== ZC3H4, Zinc finger CCCH-type containing 4 in Chlorocebus sabaeus ==

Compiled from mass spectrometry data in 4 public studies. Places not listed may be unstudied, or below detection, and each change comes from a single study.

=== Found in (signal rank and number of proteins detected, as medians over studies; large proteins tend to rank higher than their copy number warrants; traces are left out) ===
- Vero E6 cells	#2100 of 5100 (2 studies, 2100 to 2200)
- Vero E6 cells (Chlorocebus sabaeus with Severe acute respiratory syndrome coronavirus 2)	#2000 of 4400 (3 studies, 1500 to 2100)
- COS-7 cells	#3400 of 7900 (1 study)